## Equus caballus SURF4 (Surfeit locus protein 4)

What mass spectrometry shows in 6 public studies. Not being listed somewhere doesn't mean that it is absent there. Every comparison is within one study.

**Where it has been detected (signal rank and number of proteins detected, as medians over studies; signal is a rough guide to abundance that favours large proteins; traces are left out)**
* articular cartilage; no. 730 of 3000 (1 study)
* deep digital flexor tendon; no. 1400 of 3900 (1 study)
* superficial digital flexor tendon; no. 1700 of 4600 (1 study)
* myofibroblasts; no. 1500 of 3200 (1 study)
* common digital extensor tendon; no. 1700 of 3800 (1 study)
* endometrium; no. 1300 of 2000 (1 study)
* left atrium; no. 1600 of 2800 (2 studies, 1200 to 2100)